**Acyl-CoA dehydrogenase, short-chain specific (acdB) in Clostridioides difficile**

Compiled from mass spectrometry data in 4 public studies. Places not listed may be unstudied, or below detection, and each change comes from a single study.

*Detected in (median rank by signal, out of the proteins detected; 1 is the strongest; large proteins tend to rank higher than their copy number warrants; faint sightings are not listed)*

spores | rank 3 of 1100 (1 study)
cultured cells (Clostridioides difficile with Agathobacter rectalis) | rank 5 of 1700 (1 study)
cultured cells | rank 6 of 1600 (3 studies, 3 to 7)